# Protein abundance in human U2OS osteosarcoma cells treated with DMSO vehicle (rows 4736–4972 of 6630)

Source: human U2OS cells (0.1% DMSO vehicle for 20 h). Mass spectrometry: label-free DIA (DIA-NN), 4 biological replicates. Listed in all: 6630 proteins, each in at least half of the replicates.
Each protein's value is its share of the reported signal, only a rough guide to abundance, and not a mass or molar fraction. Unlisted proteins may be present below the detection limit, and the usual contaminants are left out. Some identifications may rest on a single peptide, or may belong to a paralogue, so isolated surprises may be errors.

LEPROT [O15243]: 18 ppm; DHX32 [Q7L7V1]: 18 ppm; GTPBP10 [A4D1E9]: 18 ppm; CHD8 [Q9HCK8]: 18 ppm; DCAF13 [Q9NV06]: 18 ppm; DTL [Q9NZJ0]: 18 ppm; ABCB10 [Q9NRK6]: 18 ppm; PRKD2 [Q9BZL6]: 18 ppm; PDE5A [O76074]: 18 ppm; ANO6 [Q4KMQ2]: 18 ppm; CHM [P24386]: 18 ppm; CAMK1 [Q14012]: 18 ppm; ELF1 [P32519]: 18 ppm; GALM [Q96C23]: 18 ppm; BOLA3 [Q53S33]: 18 ppm; PDK3 [Q15120]: 18 ppm; CSTF2T [Q9H0L4]: 18 ppm; TTC5 [Q8N0Z6]: 18 ppm.
ARL15 [Q9NXU5]: 18 ppm; ANKZF1 [Q9H8Y5]: 18 ppm; EHD3 [Q9NZN3]: 18 ppm; CDH13 [P55290]: 18 ppm; AATF [Q9NY61]: 18 ppm; ATXN3 [P54252]: 18 ppm; HSPA12A [O43301]: 18 ppm; PLEK2 [Q9NYT0]: 18 ppm; TP53BP2 [Q13625]: 18 ppm; RP2 [O75695]: 18 ppm; PEX5 [P50542]: 18 ppm; RFK [Q969G6]: 18 ppm; COL6A3 [P12111]: 18 ppm; PRTFDC1 [Q9NRG1]: 18 ppm; RCC1L [Q96I51]: 18 ppm; ZEB1 [P37275]: 18 ppm; NAV1 [Q8NEY1]: 18 ppm; RWDD1 [Q9H446]: 18 ppm.
RBM15B [Q8NDT2]: 18 ppm; MT1E [P04732]: 18 ppm; EPM2AIP1 [Q7L775]: 18 ppm; KHNYN [O15037]: 18 ppm; TM7SF3 [Q9NS93]: 18 ppm; MRPS21 [P82921]: 18 ppm; CUL1 [Q13616]: 18 ppm; TOP2A [P11388]: 18 ppm; CBX8 [Q9HC52]: 18 ppm; STX6 [O43752]: 18 ppm; PLXNA1 [Q9UIW2]: 18 ppm; TENT4B [Q8NDF8]: 18 ppm; PRORP [O15091]: 18 ppm; PLA2G15 [Q8NCC3]: 18 ppm; DDX28 [Q9NUL7]: 18 ppm; GRK2 [P25098]: 18 ppm; RIPK2 [O43353]: 18 ppm; ACBD7 [Q8N6N7]: 18 ppm.
ANKMY2 [Q8IV38]: 18 ppm; LIN9 [Q5TKA1]: 18 ppm; RBM28 [Q9NW13]: 18 ppm; MED29 [Q9NX70]: 18 ppm; GUF1 [Q8N442]: 18 ppm; GLE1 [Q53GS7]: 18 ppm; FYTTD1 [Q96QD9]: 17 ppm; C1orf198 [Q9H425]: 17 ppm; PPOX [P50336]: 17 ppm; PKP2 [Q99959]: 17 ppm; NOVA2 [Q9UNW9]: 17 ppm; MAN2C1 [Q9NTJ4]: 17 ppm; MSTO1 [Q9BUK6]: 17 ppm; MBLAC2 [Q68D91]: 17 ppm; RMI2 [Q96E14]: 17 ppm; CYB561D2 [O14569]: 17 ppm; KIRREL1 [Q96J84]: 17 ppm; CHAF1B [Q13112]: 17 ppm.
MRM3 [Q9HC36]: 17 ppm; TAB2 [Q9NYJ8]: 17 ppm; CMC4 [P56277]: 17 ppm; SFXN2 [Q96NB2]: 17 ppm; JUND [P17535]: 17 ppm; NDOR1 [Q9UHB4]: 17 ppm; TRPC4AP [Q8TEL6]: 17 ppm; MBD2 [Q9UBB5]: 17 ppm; OGFOD3 [Q6PK18]: 17 ppm; KLC3 [Q6P597]: 17 ppm; WRNIP1 [Q96S55]: 17 ppm; FLAD1 [Q8NFF5]: 17 ppm; PIK3CA [P42336]: 17 ppm; SFT2D2 [O95562]: 17 ppm; YEATS2 [Q9ULM3]: 17 ppm; GSTCD [Q8NEC7]: 17 ppm; ERCC4 [Q92889]: 17 ppm; CETN3 [O15182]: 17 ppm.
RCOR1 [Q9UKL0]: 17 ppm; EARS2 [Q5JPH6]: 17 ppm; THNSL1 [Q8IYQ7]: 17 ppm; ESCO2 [Q56NI9]: 17 ppm; PALD1 [Q9ULE6]: 17 ppm; HDHD2 [Q9H0R4]: 17 ppm; UEVLD [Q8IX04]: 17 ppm; C18orf21 [Q32NC0]: 17 ppm; NEDD4L [Q96PU5]: 17 ppm; NUDT8 [Q8WV74]: 17 ppm; CCDC137 [Q6PK04]: 17 ppm; MYO18B [Q8IUG5]: 17 ppm; C2CD5 [Q86YS7]: 17 ppm; KCTD15 [Q96SI1]: 17 ppm; EPHB2 [P29323]: 17 ppm; RAD51AP1 [Q96B01]: 17 ppm; TBC1D22A [Q8WUA7]: 17 ppm; SELENOO [Q9BVL4]: 17 ppm.
TANC2 [Q9HCD6]: 17 ppm; KDM4A [O75164]: 17 ppm; VANGL1 [Q8TAA9]: 17 ppm; MAD2L2 [Q9UI95]: 17 ppm; MIF4GD [A9UHW6]: 17 ppm; WDR44 [Q5JSH3]: 17 ppm; N4BP2 [Q86UW6]: 17 ppm; SUN1 [O94901]: 17 ppm; TMEM41A [Q96HV5]: 17 ppm; BRPF3 [Q9ULD4]: 17 ppm; GNA12 [Q03113]: 17 ppm; CUSTOS [Q96C57]: 17 ppm; VPS13A [Q96RL7]: 17 ppm; ZFAND3 [Q9H8U3]: 17 ppm; ALG3 [Q92685]: 17 ppm; CRNKL1 [Q9BZJ0]: 17 ppm; TUT4 [Q5TAX3]: 17 ppm; NADSYN1 [Q6IA69]: 17 ppm.
RHOB [P62745]: 17 ppm; CNOT4 [O95628]: 17 ppm; TOR1B [O14657]: 17 ppm; DESI1 [Q6ICB0]: 17 ppm; NSMAF [Q92636]: 17 ppm; FAS [P25445]: 17 ppm; SEZ6L2 [Q6UXD5]: 17 ppm; VPS53 [Q5VIR6]: 17 ppm; WBP4 [O75554]: 17 ppm; ACAD8 [Q9UKU7]: 17 ppm; RUFY2 [Q8WXA3]: 17 ppm; SPAG1 [Q07617]: 17 ppm; SLC44A1 [Q8WWI5]: 17 ppm; INTS14 [Q96SY0]: 17 ppm; SPNS1 [Q9H2V7]: 17 ppm; INTS12 [Q96CB8]: 17 ppm; ELAVL2 [Q12926]: 17 ppm; ATP11C [Q8NB49]: 17 ppm.
TAF6L [Q9Y6J9]: 17 ppm; VPS37C [A5D8V6]: 17 ppm; STK3 [Q13188]: 17 ppm; NEPRO [Q6NW34]: 17 ppm; FAM120B [Q96EK7]: 17 ppm; RASAL2 [Q9UJF2]: 17 ppm; BRD2 [P25440]: 16 ppm; MTMR12 [Q9C0I1]: 16 ppm; LLPH [Q9BRT6]: 16 ppm; HOMER1 [Q86YM7]: 16 ppm; TNS2 [Q63HR2]: 16 ppm; EIF3C [Q99613]: 16 ppm; SLC30A9 [Q6PML9]: 16 ppm; FBXO3 [Q9UK99]: 16 ppm; RIGI [O95786]: 16 ppm; UBE2F [Q969M7]: 16 ppm; VAV2 [P52735]: 16 ppm; NRBP2 [Q9NSY0]: 16 ppm.
FNBP4 [Q8N3X1]: 16 ppm; SNCB [Q16143]: 16 ppm; ZNF608 [Q9ULD9]: 16 ppm; ELOA [Q14241]: 16 ppm; GTF2H4 [Q92759]: 16 ppm; METTL14 [Q9HCE5]: 16 ppm; RAD17 [O75943]: 16 ppm; ING1 [Q9UK53]: 16 ppm; DNAAF10 [Q96MX6]: 16 ppm; MAN1A1 [P33908]: 16 ppm; INTS2 [Q9H0H0]: 16 ppm; YY1 [P25490]: 16 ppm; RMND1 [Q9NWS8]: 16 ppm; WDR4 [P57081]: 16 ppm; EXOG [Q9Y2C4]: 16 ppm; SKA3 [Q8IX90]: 16 ppm; CASKIN2 [Q8WXE0]: 16 ppm; OSBPL2 [Q9H1P3]: 16 ppm.
EGLN1 [Q9GZT9]: 16 ppm; STX8 [Q9UNK0]: 16 ppm; RHOT1 [Q8IXI2]: 16 ppm; MTRR [Q9UBK8]: 16 ppm; MTMR14 [Q8NCE2]: 16 ppm; BLOC1S4 [Q9NUP1]: 16 ppm; TIMM17A [Q99595]: 16 ppm; EMP3 [P54852]: 16 ppm; BLOC1S5 [Q8TDH9]: 16 ppm; IMP3 [Q9NV31]: 16 ppm; MED28 [Q9H204]: 16 ppm; MRPL54 [Q6P161]: 16 ppm; NMNAT1 [Q9HAN9]: 16 ppm; CTDSPL2 [Q05D32]: 16 ppm; GTF2H2 [Q13888]: 16 ppm, found in 2 of 4; CAMK1D [Q8IU85]: 16 ppm; YAF2 [Q8IY57]: 16 ppm; CDS2 [O95674]: 16 ppm.
DSG2 [Q14126]: 16 ppm; ACADS [P16219]: 16 ppm; GYS1 [P13807]: 16 ppm; WDR45 [Q9Y484]: 16 ppm; TMEM50B [P56557]: 16 ppm; ANAPC4 [Q9UJX5]: 16 ppm; LRRC42 [Q9Y546]: 16 ppm; DNASE1 [P24855]: 16 ppm, found in 3 of 4; PCLO [Q9Y6V0]: 16 ppm; ANKRD40 [Q6AI12]: 16 ppm; PIAS2 [O75928]: 16 ppm, found in 3 of 4; LENG8 [Q96PV6]: 16 ppm; PPIP5K2 [O43314]: 16 ppm; HERC1 [Q15751]: 16 ppm; ADAM9 [Q13443]: 16 ppm; PPP1R14C [Q8TAE6]: 16 ppm; ZNF516 [Q92618]: 16 ppm; AFTPH [Q6ULP2]: 16 ppm.
FKBP15 [Q5T1M5]: 16 ppm; PARP2 [Q9UGN5]: 16 ppm; LRCH1 [Q9Y2L9]: 16 ppm; APAF1 [O14727]: 16 ppm; MADD [Q8WXG6]: 16 ppm; GALK2 [Q01415]: 16 ppm; KBTBD2 [Q8IY47]: 16 ppm; WDR91 [A4D1P6]: 16 ppm; TUBB4A [P04350]: 16 ppm; CROT [Q9UKG9]: 16 ppm; NSL1 [Q96IY1]: 16 ppm; TNPO2 [O14787]: 16 ppm; MARS2 [Q96GW9]: 16 ppm; BCKDHA [P12694]: 16 ppm; EPB41L5 [Q9HCM4]: 16 ppm; FAM76B [Q5HYJ3]: 16 ppm; RBM4B [Q9BQ04]: 16 ppm; C5orf22 [Q49AR2]: 16 ppm.
HAX1 [O00165]: 16 ppm; THEM6 [Q8WUY1]: 16 ppm; PARG [Q86W56]: 16 ppm.